**Caenorhabditis elegans Probable ATP-citrate synthase (acly-1)**

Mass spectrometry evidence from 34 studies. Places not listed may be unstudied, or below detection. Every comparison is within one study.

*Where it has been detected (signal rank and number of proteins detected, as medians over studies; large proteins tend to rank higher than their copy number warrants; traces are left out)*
  dauer larva  rank 38 of 3100 (1 study)
  larva  rank 130 of 3300 (1 study)
  whole animal  rank 360 of 4300 (5 studies, 70 to 750)
  gonad  rank 300 of 2500 (1 study)
  intestine  rank 290 of 2100 (1 study)
  young adult  rank 450 of 3000 (4 studies, 210 to 500)
  L4 larva  rank 520 of 3800 (2 studies, 310 to 730)
  embryo  rank 380 of 1900 (1 study)
  whole body  rank 710 of 4900 (10 studies, middle half 380 to 800)
  whole organism  rank 770 of 4100 (6 studies, 560 to 940)
  whole worm  rank 510 of 1400 (1 study)
  gravid adult  rank 790 of 3400 (1 study)
  adult worm  rank 1300 of 2100 (1 study)

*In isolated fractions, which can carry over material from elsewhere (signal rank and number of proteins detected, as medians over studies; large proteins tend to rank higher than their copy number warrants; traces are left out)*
  whole-animal lysate, insoluble fraction  rank 62 of 2700 (1 study)
  whole-animal lysate, soluble fraction  rank 220 of 4000 (1 study)
  whole animal, insoluble fraction  rank 320 of 3900 (1 study)
  L4 larva, mitochondria  rank 1200 of 5900 (1 study)

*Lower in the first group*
  adult day 10 vs adult day 1 — single whole adult Caenorhabditis elegans worms — 1.6x (n=10)
  adult day 10 vs adult day 5 — single whole adult Caenorhabditis elegans worms — 2x (n=10)
  added Sip1 vs no added chaperone — soluble fraction of lysate from non-synchronized hsp-17 deletion Caenorhabditis elegans heated at 37 °C — 1.7x (n=4)
  added Hsp16.2 vs no added chaperone — insoluble fraction of lysate from non-synchronized hsp-17 deletion Caenorhabditis elegans heated at 37 °C — 1.6x (n=4)

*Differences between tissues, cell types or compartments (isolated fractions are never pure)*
  gonad vs intestine, tissue pooled from five worms — Caenorhabditis elegans — 1.6x lower (n=4)